# Mus musculus Nebl LIM zinc-binding domain-containing Nebulette

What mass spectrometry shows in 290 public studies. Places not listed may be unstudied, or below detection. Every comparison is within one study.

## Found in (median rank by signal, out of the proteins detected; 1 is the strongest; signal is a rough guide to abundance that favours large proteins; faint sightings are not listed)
* left ventricle; rank 190 of 4700 (6 studies, 120 to 260)
* right ventricle; rank 210 of 4800 (4 studies, 160 to 260)
* left atrium; rank 220 of 5300 (2 studies, 200 to 230)
* right atrium; rank 220 of 5500 (2 studies, 220 to 230)
* podocytes; rank 220 of 3500 (1 study)
* heart left ventricle; rank 180 of 2200 (7 studies, 39 to 480)
* heart; rank 250 of 3400 (38 studies, middle half 120 to 330)
* heart infarct border zone; rank 230 of 2900 (1 study)
* cardiomyocytes; rank 200 of 1600 (4 studies, 120 to 250)
* glomerulus; rank 420 of 4100 (4 studies, 160 to 1700)
* gastrocnemius muscle; rank 290 of 1800 (3 studies, 250 to 550)
* lung; rank 620 of 5000 (14 studies, middle half 280 to 1300)
* alveolar type 2 cells; rank 600 of 3700 (1 study)
* extensor digitorum longus muscle; rank 400 of 1600 (1 study)
* sublingual gland; rank 680 of 3900 (1 study)
* ventral tegmental area; rank 660 of 3200 (1 study)
* cardiac outflow tract; rank 920 of 6200 (1 study)
* thalamus; rank 1100 of 8800 (1 study)
* midbrain; rank 840 of 5100 (1 study)
* dentate gyrus; rank 750 of 3800 (2 studies, 410 to 1100)
* forebrain; rank 860 of 4700 (2 studies, 720 to 1000)
* hippocampus; rank 810 of 4100 (44 studies, middle half 570 to 1000)
* cortical astrocytes; rank 1100 of 6500 (1 study)
* striatum; rank 930 of 4700 (11 studies, middle half 800 to 1300)
* astrocytes; rank 1200 of 6800 (2 studies, 690 to 1800)
* hypothalamus; rank 940 of 3900 (9 studies, middle half 850 to 1000)
* flexor digitorum brevis muscle; rank 620 of 1700 (1 study)
* spinal cord; rank 900 of 3300 (5 studies, 660 to 2100)
* thoracic aorta; rank 1400 of 7900 (1 study)
* cochlea; rank 580 of 1300 (1 study)
* brain; rank 1000 of 4200 (36 studies, middle half 850 to 1400)
* motor cortex; rank 740 of 2100 (1 study)
* cerebral cortex; rank 1100 of 4400 (12 studies, middle half 810 to 1400)
* cortex; rank 840 of 2500 (5 studies, 220 to 2100)
* aortic root; rank 830 of 2400 (1 study)
* retina; rank 940 of 3100 (13 studies, middle half 910 to 1300)
* medial prefrontal cortex; rank 860 of 2400 (1 study)
* aorta; rank 1100 of 4000 (4 studies, 710 to 1900)
* cerebellum; rank 1100 of 3500 (10 studies, middle half 730 to 1600)
* peripheral nerve; rank 990 of 2900 (1 study)
* cortico-hippocampal neurons; rank 1100 of 3800 (1 study)
* circle of Willis; rank 1200 of 4000 (1 study)
* frontal cortex; rank 1200 of 4200 (3 studies, 800 to 3000)
* hippocampal CA pyramidal cell layer; rank 1200 of 3800 (1 study)
* submandibular gland; rank 1300 of 3900 (1 study)
* brainstem; rank 1500 of 5000 (2 studies, 1100 to 1800)
* mammary xenograft tumor (Homo sapiens with Mus musculus); rank 1900 of 8100 (1 study)
* corpus callosum; rank 1600 of 5100 (2 studies, 1300 to 1800)
* round spermatids; rank 1900 of 7000 (1 study)
* lung tumor; rank 1600 of 5000 (2 studies, 1300 to 1900)
* diaphragm; rank 1900 of 6100 (1 study)
* caudate putamen; rank 910 of 1500 (1 study)
* ventral mesencephalon; rank 930 of 1500 (1 study)
* dentate gyrus granule cell layer; rank 1500 of 3700 (1 study)
* type II pneumocytes; rank 1000 of 1600 (1 study)
* soleus muscle; rank 1100 of 2000 (2 studies, 640 to 1600)
* glomerular endothelial cells; rank 1600 of 4000 (1 study)
* nucleus accumbens; rank 1000 of 1700 (4 studies, 950 to 2000)
* aortic arch; rank 1100 of 1900 (2 studies)
* medial forebrain bundle; rank 990 of 1500 (1 study)
* olfactory bulb; rank 1600 of 3600 (3 studies, 640 to 3200)
* dorsal root ganglion; rank 2600 of 7900 (3 studies, 1900 to 3300)
* neural retina; rank 2300 of 6200 (2 studies, 860 to 3800)
* GT1-7 cells; rank 1900 of 4200 (1 study)
* lung neutrophils; rank 1900 of 3800 (1 study)
* sciatic nerve; rank 2500 of 6400 (5 studies, 950 to 4500)
* saliva; rank 1700 of 2700 (1 study)
* kidney; rank 2700 of 6000 (9 studies, middle half 2200 to 3100)
* hippocampal graft (Homo sapiens with Mus musculus); rank 3700 of 7600 (1 study)
* Th2 cells; rank 3600 of 7100 (1 study)
* liver; rank 3800 of 6500 (4 studies, 1800 to 4900)
* pancreatic islets; rank 4300 of 7200 (2 studies, 4000 to 4700)
* paw skin; rank 4400 of 6900 (2 studies, 4300 to 4500)
* lung fibroblasts; rank 4700 of 7100 (1 study)

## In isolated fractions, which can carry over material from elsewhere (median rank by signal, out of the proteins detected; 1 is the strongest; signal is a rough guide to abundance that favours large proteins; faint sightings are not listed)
* heart, decellularized extracellular matrix; rank 70 of 2600 (1 study)
* brain, peptide fraction (molecular weight cut-off filtrate); rank 54 of 630 (1 study)
* heart left ventricle, soluble fraction; rank 140 of 3800 (1 study)
* heart, membranes; rank 280 of 4900 (1 study)
* lung, nuclear extract; rank 490 of 7400 (1 study)
* brain microvessels, microvascular fragments; rank 620 of 9100 (1 study)
* heart, mitochondria; rank 300 of 1900 (2 studies, 260 to 340)
* hippocampus, synaptosomes; rank 730 of 5600 (2 studies, 350 to 1100)
* striatum, synaptosomes; rank 1100 of 7800 (1 study)
* frontal cortex, synaptosomes; rank 710 of 2800 (1 study)
* cerebellum, synaptic membranes; rank 790 of 3000 (1 study)
* striatum, synaptic membranes; rank 790 of 3000 (1 study)
* hippocampus, cytosol; rank 1300 of 7800 (1 study)
* cerebral cortex, synaptosomes; rank 1400 of 8100 (1 study)
* spinal cord, insoluble fraction; rank 990 of 3800 (1 study)
* hippocampus, P2 membrane fraction; rank 860 of 2900 (1 study)
* brain, synaptoneurosomes; rank 1100 of 4300 (1 study)
* inferior colliculus, synaptosome-enriched P2 fraction; rank 1200 of 4700 (1 study)
* cerebral cortex, synaptoneurosomes; rank 1400 of 5500 (2 studies, 650 to 2100)
* pluripotent stem cells, chromatin; rank 1500 of 5600 (1 study)
* cerebral cortex, cytosol; rank 2100 of 8200 (1 study)
* kidney, nuclear extract; rank 1900 of 7200 (1 study)

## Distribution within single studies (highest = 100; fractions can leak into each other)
* podocytes 100, glomerular endothelial cells 8, mesangial cells 3
* brain 100, kidney 34, liver 15
* microglia 100, cultured microglia 30
* heart 100, lung 1
* dorsal spinal cord 100, sciatic nerve 23, dorsal root ganglion 17, paw skin 6

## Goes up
* Dot1l knockout vs wild type — mouse CD8 T cells activated and expanded in culture for 8 days — quantified only in Dot1l KO (n=4)
* SGC-0946 vs DMSO — mouse CD8 T cells activated and expanded in culture for 8 days — quantified only in SGC-0946 (n=4)
* hepatocyte Tsc1 knockout vs wild type — livers of adult female mice after 24 h fasting — 2.3× (n=4)
* hepatocyte Tsc1 knockout with RagA GTP vs wild type — livers of adult female mice after 24 h fasting — 2.6× (n=4)
* round spermatids vs late diplotene spermatocytes — sorted male germ cells from mouse testis — 190× (n=3)
* 14-week-old vs 4-week-old females — sciatic nerve of C57BL/6J mice — 3.4× (n=3)
* early pachytene vs zygotene spermatocytes — sorted male germ cells from mouse testis — 7.9× (n=3)
* early diplotene vs late pachytene spermatocytes — sorted male germ cells from mouse testis — 2.7× (n=3)

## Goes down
* high-fat diet vs regular chow diet, 6 months — aorta of Ldlr-deficient mice — 3.5× (n=4)
* 4 weeks vs 1 week of age — brain of C57BL/6J mice — quantified only in 1 week (n=9)
* neonatal vs normal-hearing adult — cochleae of male BALB/c mice vs cochleae of adult male BALB/c mice — 5.3× (n=3)
* Ssbp1 knockout vs control — ultrapure mitochondria isolated from hearts of 17-week-old mice — 2.9× (n=5)
* heterozygous Chchd10 mutant knock-in vs wild type — heart tissue of mice — 1.6× (n=4)
* cardiac-specific Cox10 knockout vs wild type — heart of young mice — 1.4× (n=5)
* Rbm20 R636Q knock-in vs wild type — NP-40 soluble fraction of left ventricles of 14-17 week old mice — 1.5× (n=6)
* bleomycin vs saline, in Vcan heterozygous mice — lung tissue of mice — 2.1× (n=3)
* bleomycin (21 days) vs PBS, in wild type — lung of adult C57BL/6J mice — 1.4× (n=3)
* beta-cell Vps41 knockout vs floxed control — pancreatic islets of female mice — 1.7× (n=3)
* Mfn2 knockout vs control, at 8 weeks — YFP-high sorted Purkinje neurons of mice — 1.9× (n=3)
* imiquimod with vehicle gel vs vehicle gel only — back skin of adult mice — 2× (n=6)
* R6/2 vs non-carrier, both with astrocyte-targeted ZFP — striatum of mice — 2.2× (n=3)

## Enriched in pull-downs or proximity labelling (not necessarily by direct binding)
* astrocyte TurboID pull-down vs tdTomato control pull-down, both PBS-injected — streptavidin pull-downs of biotinylated proteins from cortex of adult mice with astrocyte-specific AAV expression — 6.7× (n=3)
* astrocyte TurboID pull-down vs tdTomato control pull-down, both LPS-injected — streptavidin pull-downs of biotinylated proteins from cortex of adult mice with astrocyte-specific AAV expression — 12× (n=3)
* astrocyte TurboID endfoot pull-down vs tdTomato control pull-down, both LPS-injected — streptavidin pull-downs of biotinylated proteins from isolated cortical blood vessels of adult mice with astrocyte-specific AAV expression — 2.5× (n=3)
* PSD95 turboID vs cytosolic turboID — streptavidin pull-downs of biotinylated proteins from mouse cortical neurons — 2× (n=2)
* Homer1 turboID vs cytosolic turboID — streptavidin pull-downs of biotinylated proteins from mouse cortical neurons — 2.6× (n=2)
* PSD95 turboID vs no turboID — streptavidin pull-downs of biotinylated proteins from mouse cortical neurons — 2.6× (n=2)
* PSD-targeted TurboID vs no TurboID — streptavidin pull-downs from somatosensory cortex of Tlx3-Cre mice (layer 5 IT neurons) — 6.2× (n=2)
* PSD-targeted TurboID vs cytoplasmic TurboID — streptavidin pull-downs from somatosensory cortex of Tlx3-Cre mice (layer 5 IT neurons) — 2.7× (n=3)
* PSD-targeted TurboID vs no TurboID — streptavidin pull-downs from somatosensory cortex of Sim1-Cre mice (layer 5 PT neurons) — 10× (n=2)
* PSD-targeted TurboID vs cytoplasmic TurboID — streptavidin pull-downs from somatosensory cortex of Sim1-Cre mice (layer 5 PT neurons) — 2.5× (n=3)

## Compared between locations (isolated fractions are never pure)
* dorsal spinal cord vs dorsal root ganglia — Mus musculus — 6.1× higher (n=6)
* hippocampus vs cerebral cortex — Mus musculus — 1.7× higher (n=16)
* kidney vs brain — Mus musculus — 3× lower (n=2)
* kidney vs liver, ZT4 — Mus musculus nuclear extract — quantified only in Kidney ZT4 (n=3)
* kidney vs liver, ZT7 — Mus musculus nuclear extract — quantified only in Kidney ZT7 (n=3)
* kidney vs liver, ZT10 — Mus musculus nuclear extract — quantified only in Kidney ZT10 (n=3)
* left atrium vs left ventricle — heart tissue of mice — 1.8× lower (n=3)
* liver vs brain — Mus musculus — 6.8× lower (n=2)
* lung vs liver, ZT7 — Mus musculus nuclear extract — quantified only in Lung ZT7 (n=3)
* lung vs liver, ZT10 — Mus musculus nuclear extract — quantified only in Lung ZT10 (n=3)
* podocytes vs endothelial cells — Mus musculus — 13× higher (n=5)
* right atrium vs right ventricle — heart tissue of mice — 1.8× lower (n=3)
* TIS vs parental cell lysate — Mus musculus T-cell blasts — quantified only in CD4 TIS (n=3)